# Glycine max LOC100819703 Uncharacterized protein [I1KCL6]

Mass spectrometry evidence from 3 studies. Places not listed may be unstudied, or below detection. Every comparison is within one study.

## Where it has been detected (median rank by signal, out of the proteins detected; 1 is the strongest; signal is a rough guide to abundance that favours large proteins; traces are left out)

• leaf — rank 2800 of 7200 (1 study)
• root — rank 2800 of 5500 (1 study)

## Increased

• low phosphate vs high phosphate — first trifoliate leaves of soybean (Williams 82) seedlings grown hydroponically — 1.7-fold (n=3)